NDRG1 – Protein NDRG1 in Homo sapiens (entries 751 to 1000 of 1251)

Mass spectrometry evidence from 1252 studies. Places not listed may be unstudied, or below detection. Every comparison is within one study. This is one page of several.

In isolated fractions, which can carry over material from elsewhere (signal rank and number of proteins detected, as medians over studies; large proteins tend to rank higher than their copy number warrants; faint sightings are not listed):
• aorta, whole extract	no. 460 of 2000 (1 study)
• Caco-2 cells, extracellular vesicles	no. 420 of 1700 (1 study)
• HT-29 cells, extracellular vesicles	no. 500 of 2300 (1 study)
• HCC4018 cells, culture medium	no. 400 of 1500 (1 study)
• vascular smooth muscle cells, extracellular vesicles	no. 680 of 3900 (1 study)
• fibroblasts, cytosol (Homo sapiens with Murine respirovirus)	no. 840 of 5900 (1 study)
• HCT116 cells, mitochondria	no. 590 of 2700 (1 study)
• stomach, ultrafiltrate below 10 kDa	no. 480 of 1700 (1 study)
• engineered vascular tissue, soluble extract	no. 1000 of 8100 (1 study)
• LAPC-4 cells, extracellular vesicles	no. 880 of 5600 (1 study)
• kidney tubulointerstitium, cellular fraction	no. 520 of 2000 (1 study)
• aorta, anion exchange late peak	no. 490 of 1700 (1 study)
• cerebral cortex, microvessels	no. 940 of 6100 (1 study)
• MOLM-14 cells, extracellular vesicles	no. 660 of 2800 (1 study)
• engineered vascular tissue, ECM-enriched extract (guanidine)	no. 1100 of 7800 (1 study)
• spinal cord, synaptoneurosomes	no. 980 of 5500 (1 study)
• umbilical vein endothelial cells, mitochondria (Homo sapiens with Acinetobacter baumannii)	no. 660 of 2600 (1 study)
• brain white matter, myelin	no. 960 of 4600 (1 study)
• 16HBE14o- cells, microvesicles (Homo sapiens with Mycobacteroides abscessus)	no. 970 of 4500 (1 study)
• cerebral cortex, synaptoneurosomes	no. 1100 of 5400 (1 study)
• RPMI 8226 cells, cell surface	no. 860 of 3400 (1 study)
• white matter, extracellular vesicles	no. 880 of 3500 (1 study)
• angular gyrus, sarkosyl-insoluble fraction	no. 1300 of 7500 (1 study)
• Jurkat cells, extracellular vesicles	no. 1000 of 4600 (1 study)
• virions (Zaire ebolavirus with Homo sapiens)	no. 970 of 3300 (1 study)
• colorectal cancer organoids, culture medium	no. 1100 of 3700 (1 study)
• retina, lysis buffer extract	no. 1300 of 4400 (1 study)
• hippocampus, RIPA buffer extract	no. 1200 of 4200 (1 study)
• HEK293F cells, cytoplasm	no. 1600 of 5700 (1 study)

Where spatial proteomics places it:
• cytosol	U2OS cells, HEK293 cells, SGBS adipocytes, SGBS preadipocytes, THP-1 cells, A549 cells

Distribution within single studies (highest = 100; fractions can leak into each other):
• kidney cancer cell lines 100, prostate cancer cell lines 50, upper aerodigestive tract cancer cell lines 40, thyroid cancer cells 28, down to soft tissue cancer cell lines 6
• HCC1569 cells 100, SK-BR-3 cells 46, HCC1937 cells 19, LCC2 cells 19, down to HCC1954 cells 13
• HCC1937 cells 100, MDA-MB-231 cells 89, SUM185PE cells 54, HCC1599 cells 39, down to BT-549 cells 31
• foreskin fibroblasts 100, embryoid bodies 18, induced pluripotent stem cells 10
• foreskin fibroblasts 100, embryoid bodies 31, embryonic stem cells 24
• foreskin fibroblasts 100, embryoid bodies 95, embryonic stem cells 51
• A-498 cells 100, ECRF24 cells 22, Caki-2 cells 14, ACHN cells 7
• HCC1937 cells 100, MCF7 cells 9, MDA-MB-415 cells 8, T47D cells 4, down to BT-20 cells 1
• MOLM-13 cells 100, OCI-AML3 cells 52, OCI-AML2 cells 39, MM1 cells 33, down to SET-2 cells 1
• RPMI-7951 cells 100, SK-MEL-1 cells 39, A375 cells 28, G-361 cells 3, down to SH-4 cells 2
• TMD5 cells 100, NALL-1 cells 82, TANOUE cells 61, CCRF-HSB-2 cells 60, down to REH cells 10
• TT cells 100, COR-L24 cells 66, KYSE-270 cells 49, SU.86.86 cells 3
• foreskin fibroblasts 100, 2102Ep cells 28
• Caco-2 cells membranes 100, SK-BR-3 cells membranes 5
• HFE cells 100, MKN cells 44, NUGC cells 43
• HUVEC 100, iPSC-derived endothelial cells 13, induced pluripotent stem cells 1
• fractions of trophectoderm stem cells: extracellular vesicles 100, whole 18
• CAL-33 cells 100, HEK293T cells 19, SK-N-AS cells 18, Jurkat cells 8
• adipocytes 100, white adipose tissue 48, stromal vascular fraction 39
• U2OS cells 100, HCT116 cells 81, HEK293T cells 51, RPE1 cells 18
• HuH-1 cells 100, SNU-182 cells 100, Huh7 cells 99, SNU-387 cells 89, down to PH5CH hepatocytes 5
• NCI-H1975 cells 100, LPS141 cells 76, A431 cells 73, BLM cells 29, down to K562 cells 3
• HPAC cells 100, Panc 10.05 cells 85, AsPC-1 cells 51, SW1990 cells 17, down to PANC-1 cells 1
• U2OS cells 100, LNCaP cells 81, GAMG cells 26, HepG2 cells 24, down to A549 cells 6
• HuH-1 cells 100, SNU-182 cells 99, Huh7 cells 98, SNU-387 cells 87, down to PH5CH cells 5
• GIN28 cells membranes 100, GIN8 cells membranes 39, astrocytes membranes 18, GIN31 cells membranes 13
• JHOC-5 cells 100, KURAMOCHI cells 63, OVSAHO cells 48, NIH:OVCAR-3 cells 32, down to IGROV1 cells 14
• MDA-MB-231 cells mitochondria 100, MCF-12F cells mitochondria 12, T47D cells mitochondria 1
• NOMO-1 cells 100, K562 cells 15, MOLM-16 cells 9
• MCF10A cells 100, MDA-MB-231 cells 37, BT-549 cells 1
• terminal ileum 100, proximal colon 42, distal colon 24
• fractions of aorta: whole extract 100, anion exchange late peak 58, heparin cation exchange peak 42
• fractions of MDA-MB-231 cells: large extracellular vesicles 100, small extracellular vesicles 77, motile vesicles 50, blebbisomes 42

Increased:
• Entamoeba histolytica infection vs uninfected, in 3D intestinal tissue model of human colon: 2.4x (n=3)
• auranofin vs untreated control, in human A375 melanoma cells: 1.5x (n=3)
• TYW2 knockout vs wild type, in human A375 melanoma cells: 1.7x (n=6)
• vemurafenib (24 h) vs untreated, in human A375 melanoma cells: 1.8x (n=3)
• riboflavin-deficient vs 1 µM riboflavin medium, 96 h, in human A375 melanoma cells: 1.9x (n=5)
• riboflavin-deficient vs 1 µM riboflavin medium, 144 h, in human A375 melanoma cells: 2.5x (n=5)
• CR-1-31-B (10 nM, 36 h) vs DMSO, in human A375 melanoma cells: 1.5x (n=4)
• BRAF-inhibitor-resistant A375R vs parental A375, both DMSO-treated, in BRAF-inhibitor-resistant human A375R melanoma cells selected with PLX4032 vs human A375 melanoma cells: 2x (n=4)
• NS1 G184R vs NS1 G184 virus (F103/M106 background), in human A549 cells: 1.6x (n=6)
• MDM2 knockout vs non-targeting control, both infected with SARS-CoV-2, in human A549 lung adenocarcinoma cells expressing ACE2 and H2B-mRFP, infected with SARS-CoV-2: 1.6x (n=4)
• dexamethasone (1 µM, 48 h) vs untreated, in human A549 lung adenocarcinoma cells: 4.6x (n=4)
• Y-39983 ROCK inhibitor (1 µM, 48 h) vs vehicle control, in human ARPE-19 retinal pigment epithelial cells: 1.6x (n=3)
• SARS-CoV-2 infection vs mock, in primary human brain astrocytes cultured from healthy cortical tissue: 1.8x (n=3)
• ML-792 (SUMOi) vs DMSO, 24 h after induction, in chromatin fraction of human BLaER1 cells: 3.9x (n=3)
• anoxia vs 20% oxygen, in cultured human bone marrow mesenchymal stem cells: 5x (n=3)
• ischemia vs 20% oxygen, in cultured human bone marrow mesenchymal stem cells: 7.4x (n=3)
• 20 µM E2 vs untreated, in human BT474 breast cancer cells: 3.9x (n=4)
• RS-35d (20 µM, 24 h) vs DMSO vehicle, in human BxPC-3 pancreatic ductal adenocarcinoma cells: 1.8x (n=3)
• 3D culture vs 2D culture, in human C3A hepatocellular carcinoma cells: 34x (n=3)
• TWS119 (7 µmol/L) vs DMSO, in chronically stimulated human primary CD8+ T cells expanded in culture: 2.3x (n=3)
• doxycycline-induced EWSR1-ERG knockdown vs untreated, in human CHLA-25 Ewing sarcoma cells with doxycycline-inducible EWSR1-ERG shRNA: 2.3x (n=3)
• differentiated cells vs stem cells, in differentiated epithelial cells of human colon organoids grown in vitro vs stem cells of human colon organoids grown in vitro: 4.4x (n=3)
• goblet cells vs stem cells, in goblet cells of human colon organoids grown in vitro vs stem cells of human colon organoids grown in vitro: 2.3x (n=3)
• IKKα knockout vs wild type, in human colorectal cancer patient-derived organoid cells: 3.1x (n=3)
• cortical organoids (IDMA medium) vs undifferentiated iPSCs, in 10-week cortical organoids differentiated from human induced pluripotent stem cells vs human induced pluripotent stem cells (UCLiOO017-A-1 line): quantified only in IDMA organoid (n=3)
• covalent PIN1 inhibitor CL41 vs DMSO, in cultured human cells: 1.7x (n=2)
• covalent PIN1 inhibitor CL71 vs DMSO, in cultured human cells: 1.5x (n=2)
• covalent PIN1 inhibitor CL74 vs DMSO, in cultured human cells: 1.3x (n=2)
• Torin vs DMSO, in cultured human cells (FamC set): 1.7x (n=4)
• Torin vs DMSO, in cultured human cells (FamB set): 1.4x (n=4)
• 3D bioreactor vs 2D plate culture, exomeres, in conditioned medium of human DiFi colorectal cancer cells: 6.6x (n=3)
• 3D bioreactor vs 2D plate culture, supermeres, in conditioned medium of human DiFi colorectal cancer cells: 4.1x (n=3)
• 40 µM berberine vs DMSO control, in human DLD-1 colon cancer cells: 2.4x (n=3, technical repeats)
• embryoid bodies vs iPSCs, in embryoid bodies differentiated from human hi12 iPSCs vs human hi12 induced pluripotent stem cells: 1.9x (n=3)
• embryoid body differentiation vs undifferentiated stem cells, in embryoid bodies differentiated from human HS980 embryonic stem cells vs human HS980 embryonic stem cells: 1.7x (n=3)
• doxycycline-induced EWSR1-ERG knockdown vs untreated, in human EW-3 Ewing sarcoma cells with doxycycline-inducible EWSR1-ERG shRNA: 2.8x (n=3)
• neoplastic parenchyma vs histologically healthy acinar parenchyma, in microdissected parenchymal regions of pancreas from pancreatic ductal adenocarcinoma patients: 1.8x (n=9)
• 5 µM FRB56 vs untreated, in patient-derived GNS166 glioma stem cells cultured as adherent neural stem cell cultures: 1.6x (n=4)
• YRDC knockdown vs control knockdown, both in high threonine medium, in human GSC456 glioblastoma stem cells: 3x (n=4)
• hydrocortisone (2.75 µM, 48 h) vs vehicle, in human H1944 lung adenocarcinoma cells grown after hormone deprivation: 3.9x (n=3)
• gefitinib-resistant HCC827/GR vs parental HCC827, in human HCC827 lung adenocarcinoma cells: 3.8x (n=3)
• miR-195-5p mimic vs negative control mimic, in human HCT116 colorectal cancer cells: 1.6x (n=3)
• miR-497-5p mimic vs negative control mimic, in human HCT116 colorectal cancer cells: 1.7x (n=3)
• CSC-enriched spheroids in serum-free 3D culture vs adherent parental cells in serum-containing medium, in human HCT116 colorectal cancer cells: 4.4x (n=3)
• KRAS G12D vs wild-type KRAS expression, in human HEK293 Flp-In T-REx cells with tetracycline-induced KRAS-APEX2 fusion: 1.9x (n=3)
• KRAS G13D vs wild-type KRAS expression, in human HEK293 Flp-In T-REx cells with tetracycline-induced KRAS-APEX2 fusion: 1.6x (n=3)
• hypoxia (1% O2, 1 week) vs normoxia (21% O2), in human HEK293 wild-type cells: 3.9x (n=3)
• DMAC1 knockout vs wild type, in human HEK293T cells: 1.8x (n=3)
• NDUFA8 knockout vs wild type, in human HEK293T cells: 1.6x (n=3)
• NDUFS2 knockout vs wild type, in human HEK293T cells: 1.7x (n=3)
• 0.2 mM CoCl2 (24 h) vs untreated, in human HEK293T cells: 1.8x (n=3)
• 14 days on 2D polystyrene vs day 0, in CD34-positive hematopoietic stem cells from mobilized peripheral blood of healthy donors, expanded in vitro: 2.2x (n=4)
• 14 days on 3D PDMS scaffolds vs day 0, in CD34-positive hematopoietic stem cells from mobilized peripheral blood of healthy donors, expanded in vitro: 2.2x (n=4)
• HNF4A DNA-binding domain deletion vs wild type, at day 9, in hepatic progenitor cells (day 9 of differentiation) derived from human embryonic stem cells: 1.6x (n=4)
• HNF4A SUMO consensus motif mutant (K365R, D367A) vs wild type, at day 9, in hepatic progenitor cells (day 9 of differentiation) derived from human embryonic stem cells: 3x (n=4)
• elafibranor (5x Cmax, 7 days) vs DMSO vehicle, in 3D spheroids of primary human hepatocytes: 2x (n=5)
• serum-free substitute vs fetal bovine serum at seeding, 1 week culture, in 3D spheroids of primary human hepatocytes: 1.7x (n=4)
• DFX (iron chelator) treatment vs untreated, in human HepG2 cells: 2x (n=3)
• simvastatin (25 µM, 48 h) vs vehicle control, in human HepG2 cells: 3.2x (n=3, technical repeats)
• HK83 Δtle5 Δglh vs wild-type HK83, both with A. actinomycetemcomitans JP2, in immortalized human gingival keratinocyte HGEK-16 cells: 1.6x (n=6)
• sodium butyrate (0.5 mM, 5 days) vs undifferentiated, in human HL-60 clone 15 cells: 2.1x (n=4)
• sodium butyrate plus IL-5 (5 days) vs undifferentiated, in human HL-60 clone 15 cells: 2.3x (n=4)
• miR-940 overexpression vs control pre-miR transfection, in human HT-1080 fibrosarcoma cells: 1.6x (n=4)
• RSL3 vs vehicle (DMSO), in human HT-1080 fibrosarcoma cells: 2.6x (n=3)
• PHD2 and GSTP1 double knockout vs control, in human HT29 colorectal cancer cells: 6.6x (n=3)
• 50 µM mitragynine (24 h) vs DMSO vehicle, in human HT-29 colorectal adenocarcinoma cells: 2x (n=5)
• Zika virus infection vs mock, in empty-vector control cells, in human Huh7.5 hepatoma cells transduced with lentivirus: 1.6x (n=4)
• day 7 vs day 0 of differentiation, in human imBMEP-A immortalized bone marrow erythroid progenitor cells: 3.1x (n=8)
• replicative senescent vs proliferative, in NP-40-insoluble fraction of human IMR90 lung fibroblasts: 1.7x (n=4)
• replicative senescent vs proliferative, both ATP-supplemented, in NP-40-insoluble fraction of human IMR90 lung fibroblasts: 1.9x (n=4)
• replicative senescent vs proliferative, in NP-40-soluble fraction of human IMR90 lung fibroblasts: 1.8x (n=4)
• replicative senescent vs proliferative, both ATP-supplemented, in NP-40-soluble fraction of human IMR90 lung fibroblasts: 1.9x (n=4)
• replicative senescent vs proliferative, in total lysate of human IMR90 lung fibroblasts: 1.9x (n=4)
• Inflachromene (5 days) vs untreated, in proliferative early-passage human IMR90 lung fibroblasts: 1.7x (n=3)
• DMAG-17 (3 days) vs untreated, in proliferative early-passage human IMR90 lung fibroblasts: 2.2x (n=3)
• serum starvation (0.01% FBS, 1 day) vs complete medium, in proliferative early-passage human IMR90 lung fibroblasts: 2.4x (n=3)
• hydrogen peroxide (2 h, lysed 24 h later) vs untreated, in proliferative early-passage human IMR90 lung fibroblasts: 1.6x (n=3)
• replicative senescence vs proliferative cells, in human IMR90 lung fibroblasts: 1.5x (n=4)
• replicative senescence vs proliferative, both treated with 8 uM Bortezomib for 4 h, in human IMR90 lung fibroblasts: 1.6x (n=4)
• induced hepatocytes vs iPSCs, both control, in induced hepatocytes differentiated from human iPSCs in culture vs human induced pluripotent stem cells: quantified only in iHep control (n=5)
• Ngn2-induced neurons (18 days) vs hiPSCs, in human hiPSC-derived Ngn2-induced neurons vs human hiPSCs: 19x (n=2)
• differentiation time point 10 vs time point 1, in human iPSC-derived NGN2-induced glutamatergic neurons: 15x (n=2)
• day 1 vs day 0 of neuronal differentiation, in H9 human embryonic stem cells differentiating into induced neurons by NGN2 induction: 3.8x (n=2)
• day 2 vs day 0 of neuronal differentiation, in H9 human embryonic stem cells differentiating into induced neurons by NGN2 induction: 5.8x (n=2)
• day 4 vs day 0 of neuronal differentiation, in H9 human embryonic stem cells differentiating into induced neurons by NGN2 induction: 12x (n=2)
• day 6 vs day 0 of neuronal differentiation, in H9 human embryonic stem cells differentiating into induced neurons by NGN2 induction: 11x (n=2); this study has 3 more such comparisons
• iPSC-derived endothelial cells (day 21) vs undifferentiated iPSCs, in human iPSC-derived endothelial cells vs human induced pluripotent stem cells: 22x (n=3)
• day 17 of differentiation vs day 0, in human induced pluripotent stem cells differentiated into keratinocytes in culture: 10x (n=5)
• LPS (24 h) vs unstimulated, in human iPSC-derived macrophages (KOLF2 line) differentiated in culture: 2x (n=3)
• day 3 of neuronal differentiation vs undifferentiated iPSCs, in human KOLF2.1J iPSCs differentiated into neurons in culture: 22x (n=5)
• day 7 of neuronal differentiation vs undifferentiated iPSCs, in human KOLF2.1J iPSCs differentiated into neurons in culture: 15x (n=5)
• day 10 of neuronal differentiation vs undifferentiated iPSCs, in human KOLF2.1J iPSCs differentiated into neurons in culture: 15x (n=5)
• day 14 of neuronal differentiation vs undifferentiated iPSCs, in human KOLF2.1J iPSCs differentiated into neurons in culture: 12x (n=5); this study has 2 more such comparisons
• day 4 of differentiation vs day 0 iPSCs, in human Ff-I01 iPSCs differentiated into hepatocyte-like cells in 2D culture: 2.2x (n=2)
• day 11 of differentiation vs day 0 iPSCs, in human Ff-I01 iPSCs differentiated into hepatocyte-like cells in 2D culture: 4.1x (n=3)
• day 13 of differentiation vs day 0 iPSCs, in human Ff-I01 iPSCs differentiated into hepatocyte-like cells in 2D culture: 7.2x (n=3)
• day 17 of differentiation vs day 0 iPSCs, in human Ff-I01 iPSCs differentiated into hepatocyte-like cells in 2D culture: 5.9x (n=2)
• day 21 of differentiation vs day 0 iPSCs, in human Ff-I01 iPSCs differentiated into hepatocyte-like cells in 2D culture: 10x (n=3)
• basal-out suspension culture vs Matrigel culture, both in differentiation medium for 6 days, in human jejunal enteroids derived from adult stem cells: 1.8x (n=4)
• apical-out suspension culture vs Matrigel culture, both in differentiation medium for 6 days, in human jejunal enteroids derived from adult stem cells: 4.8x (n=4)
• erdafitinib-resistant vs parental, in human JMSU1 bladder cancer cells: 3x (n=3)
• pitavastatin (24 h) vs DMSO, in BRAF-inhibitor resistant cells, in human K029A melanoma cells: 1.6x (n=3)
• chronic BRAF-inhibitor resistant vs parental, both DMSO-treated, in human K029A melanoma cells: 4.7x (n=3)
• pitavastatin (24 h) vs DMSO, in LacZ-expressing cells, in chronically BRAF-inhibitor adapted human K029A melanoma cells: 1.4x (n=3)
• CDS2 knockout vs control sgRNA, in human K562 leukemia cells: 2.7x (n=4)
• chromophobe renal cell carcinoma tumour vs adjacent healthy kidney tissue, in adjacent non-tumour kidney tissue from patients with chromophobe renal cell carcinoma: 1.6x (n=10)
• hypoxia (1% O2, 48 h) vs normoxia at day 20, in iPSC-derived kidney organoids at day 20 of differentiation: 2.3x (n=4)
• hepatocellular carcinoma tumor vs adjacent non-tumor tissue, in liver tissue from patients with hepatocellular carcinoma: 1.7x (n=124)
• hepatocellular carcinoma tumor vs matched adjacent non-tumor tissue, in liver tissue of hepatocellular carcinoma patients: 3.6x (n=8)
• 10 nM R1881 vs ethanol vehicle, in human LNCaP cells grown in charcoal-stripped serum medium: 42x (n=3)
• compound T (48 h) vs DMSO, in human LNCaP cells: 1.7x (n=3)
• day 15 of differentiation vs day 0, wild type, in human LUHMES cells differentiated towards neurons in culture: 6.6x (n=3)
• CL1-5 cell line vs CL1-0 cell line, in membrane proteins from human lung adenocarcinoma cell lines: quantified only in CL1-5 (n=3)
• TGF-β1 (10 days) vs untreated, in human MCF10A cells: 1.4x (n=2)
• Mn2L2 vs untreated, in human MCF10A breast epithelial cells: 2.2x (n=3)
• FGF4 (24 h) vs control, in human MCF-7 breast cancer cells: 1.6x (n=3)
• hypoxia (1% O2) vs normoxia, in mitochondria isolated from human MCF-7 cells: 3.1x
• STARD7 shRNA knockdown vs control shRNA, in human MCF7 breast cancer cells: 2.7x (n=3)
• long-term estrogen-deprived (LTED) vs parental, both serum-starved and unstimulated, in human MCF7 breast cancer cells: 1.7x (n=3)
• long-term estrogen-deprived (LTED) cells in their own estrogen-free medium vs parental cells in normal medium, in human MCF7 breast cancer cells: 2.4x (n=3)
• long-term estrogen deprivation vs parental regular medium, in human MCF7 breast cancer cells: 2.2x (n=3)
• CD44 siRNA knockdown vs control, in human MDA-MB-231 breast cancer cells: 1.4x (n=3)
• palbociclib (7 days) vs DMSO, in serum-containing medium, in human MDA-MB-231 breast cancer cells: 3.7x (n=2)
• palbociclib (7 days) vs DMSO, serum-free medium for the last 24 h, in human MDA-MB-231 breast cancer cells: 2.5x (n=3)
• palbociclib (7 days) vs DMSO, in serum-free culture medium of human MDA-MB-231 breast cancer cells: 1.7x (n=3)
• Melbourne Medium vs conventional DMEM, both in 2D culture, in human MDA-MB-231 breast cancer cells: 2.3x (n=4)
• doxycycline-induced EWSR1-FLI1 knockdown vs untreated, in human MHH-ES-1 Ewing sarcoma cells with doxycycline-inducible EWSR1-FLI1 shRNA: 3.5x (n=3)
• TA shRNA knockdown vs wild type (10 days), in human MKL-1 Merkel cell carcinoma cells: 1.9x (n=3)
• 100 nM crenolanib vs DMSO control, in extracellular vesicles secreted by human MOLM-14 acute myeloid leukemia cells: 1.5x (n=3)
• 10 nM crenolanib plus 50 nM HPI-1 vs DMSO control, in extracellular vesicles secreted by human MOLM-14 acute myeloid leukemia cells: 1.4x (n=3)
• M1 polarization (LPS + IFN-gamma) vs M2 polarization (IL-4 + IL-13), in in vitro polarized macrophages derived from blood monocytes of healthy donors: 3x (n=3)
• metformin vs no metformin, both with IFN-gamma, in human monocyte-derived macrophages: 1.7x (n=8)
• CDS2 knockout vs control sgRNA, in human NCI-H2030 lung cancer cells: 1.8x (n=4)
• day 120 vs day 40 in hSYN1::dTomato+ neurons, in hSYN1::dTomato-positive cells FACS-sorted from telencephalic organoids grown from human H9 dual reporter stem cells: 1.8x (n=3)
• DOT1L inhibitor plus EZH2 inhibitor vs DMSO, in human OCI-Ly8 diffuse large B cell lymphoma cells: 2.4x (n=4)
• doxycycline-induced CDS2 knockout vs DMSO vehicle, in human OMM2.5 uveal melanoma cells expressing Cas9 with a doxycycline-inducible CDS2 sgRNA: 1.5x (n=3)
• BCL2 inhibitor (72 h) vs DMSO, in human high-grade serous ovarian cancer cells: 3x (n=3)
• MEK inhibitor (72 h) vs DMSO, in human high-grade serous ovarian cancer cells: 1.6x (n=3)
• acinar cell carcinoma vs normal, in formalin-fixed paraffin-embedded pancreas tissue from people: 1.6x (n=9)
• pancreatic ductal adenocarcinoma vs normal, in formalin-fixed paraffin-embedded pancreas tissue from people: 3.5x (n=9)
• day 59 duct-like organoids vs day 13 pancreatic progenitors, in pancreatic cells differentiated in vitro from human embryonic stem cell line HUES8: 11x (n=3)
• long-term zinc treatment vs untreated, in human PC-3 prostate cancer cells: 2.7x (n=3)
• compound T (48 h) vs DMSO, in human PC3 cells: 3.6x (n=3)
• β-boswellic acid (50 µM, 48 h) vs untreated, in human PC-3 prostate cancer cells: 1.7x (n=3)
• hypoxia (1% O2, 24 h) vs normoxia (20% O2, 24 h), in primary proximal tubular epithelial cells cultured from human kidney: 1.7x (n=3)
• doxycycline-induced EWSR1-FLI1 knockdown vs untreated, in human RD-ES Ewing sarcoma cells with doxycycline-inducible EWSR1-FLI1 shRNA: 2.8x (n=3)
• palbociclib 6 days vs 2 days, in human RPE1 cells arrested in G1 with palbociclib: 1.7x (n=3)
• CTCF degradation by IAA (48 h) vs untreated, in human SEM B-cell acute lymphoblastic leukemia cells carrying an auxin-inducible degron on CTCF: 1.5x (n=3)
• 10 µM TBBPA vs DMSO (8 days), in in vitro differentiated human SGBS adipocytes: 3.2x (n=4)
• 10 µM TCBPA vs DMSO (8 days), in in vitro differentiated human SGBS adipocytes: 1.5x (n=4)
• heterozygous USP7 knockout vs wild type, undifferentiated, in human SH-SY5Y neuroblastoma cells: 3.3x (n=3)
• heterozygous USP7 knockout vs wild type, differentiated, in human SH-SY5Y neuroblastoma cells: 2.5x (n=3)
• FT671 vs DMSO, undifferentiated, in human SH-SY5Y neuroblastoma cells: 4.2x (n=3)
• retinoic acid then retinoic acid plus TPA in 10% FBS for 6 days vs undifferentiated, in human SH-SY5Y neuroblastoma cells: 3.3x (n=3)
• retinoic acid in 3% FBS for 6 days vs undifferentiated, in human SH-SY5Y neuroblastoma cells: 1.8x (n=3)
• retinoic acid then retinoic acid plus TPA in 3% FBS for 6 days vs undifferentiated, in human SH-SY5Y neuroblastoma cells: 3.3x (n=3)
• 3D culture vs 2D culture, in human SK-HEP-1 hepatocellular carcinoma cells: 9.5x (n=4)
• EZH2 inhibitor vs DMSO, in human SU-DHL-6 diffuse large B cell lymphoma cells: 1.7x (n=4)
• DOT1L inhibitor plus EZH2 inhibitor vs DMSO, in human SU-DHL-6 diffuse large B cell lymphoma cells: 1.9x (n=4)
• hypoxia vs normoxia, both at pH 7.4, in human SW1222 colorectal cancer cells: 13x (n=3)
• hypoxia vs normoxia, both at pH 6.4, in human SW1222 colorectal cancer cells: 19x (n=3)
• acidic pH 6.4 vs pH 7.4, both in hypoxia, in human SW1222 colorectal cancer cells: 1.9x (n=3)
• GPX1 shRNA knockdown vs non-targeting control shRNA, in human T-5H-FC#1 myxoid liposarcoma model cells transduced with lentiviral shRNA, grown as adherent monolayer cultures: 2.1x (n=3)
• day 90 vs day 60, in intact dorsal forebrain-enriched telencephalic organoids grown from human H9 embryonic stem cells: 2x (n=3)
• 2% DMSO vs N2B27 medium without DMSO, in human naive pluripotent stem cells differentiated in 2D culture toward trophectoderm: 6.6x
• prostratin vs untreated, in human U1 promonocytic cells latently infected with HIV-1: 1.8x (n=3)
• EL133 vs DMSO, in human U2OS cells: 1.6x (n=4)
• 1 mM glyoxal (48 h) vs untreated, in primary human umbilical vein endothelial cells (HUVEC): 2.3x (n=4)
• 1 mM glyoxal (48 h) vs untreated, in primary human umbilical vein endothelial cells (HUVEC) cultured in vitro: 2.4x (n=4)
• laminar shear stress vs static, in human umbilical vein endothelial cells (HUVEC) cultured under flow or static conditions: 2.5x (n=4)
• laminar vs oscillatory shear stress, in human umbilical vein endothelial cells (HUVEC) cultured under flow or static conditions: 2.6x (n=4)
• 1 nM R1881 for 14 h vs DMSO, in human VCaP prostate cancer cells after 2 days in hormone-deprived medium: 1.6x (n=3)
• 1 nM R1881 for 28 h vs DMSO, in human VCaP prostate cancer cells after 2 days in hormone-deprived medium: 2.4x (n=3)
• osteoblastic vs osteolytic prostate cancer bone metastasis, in decalcified lumbar vertebral cancellous bone from human cadavers: 1.4x (n=14)
• TA shRNA knockdown vs wild type (10 days), in human WaGa Merkel cell carcinoma cells: 4.9x (n=3)
• miR-141 overexpression vs scrambled control, in human WPMY-1 prostate stromal cells: 1.7x (n=3)

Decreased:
• long-term zinc treatment vs untreated, in human 22Rv1 prostate cancer cells: 2x (n=3)
• 22Rv1 prostate cancer cells vs benign RWPE-1 cells, both in MEM, in human 22Rv1 prostate cancer cells vs human RWPE-1 benign prostate epithelial cells: 4.4x (n=3)
• PTGES3 CRISPRi knockdown vs control sgRNA, in human 22Rv1 prostate cancer cells expressing CRISPRi: 2.2x (n=3)
• dBET6-resistant vs parental, in human A1847 ovarian cancer cells: 1.9x (n=4)
• thalidomide-degrader-resistant vs parental, in human A1847 ovarian cancer cells: 3.1x (n=4)
• bleomycin (60 ug/mL, 72 h) vs DMSO control, in human A549 lung adenocarcinoma cells: 4.9x (n=5)
• ulcerative colitis affected area vs control, in ascending colon biopsies from pediatric patients: 2.6x (n=30)
• osteogenic induction for 14 days vs growth medium (day 0), control shRNA cells, in human ASC/TERT1 adipose-derived mesenchymal stem cells carrying a control shRNA vector: 1.6x (n=3)
• EBV infection (2 days) vs uninfected, in primary B cells isolated from human peripheral blood and cultured: 1.4x (n=3)
• EBV infection (4 days) vs uninfected, in primary B cells isolated from human peripheral blood and cultured: 3.9x (n=3)
• EBV infection (7 days) vs uninfected, in primary B cells isolated from human peripheral blood and cultured: 5.7x (n=3)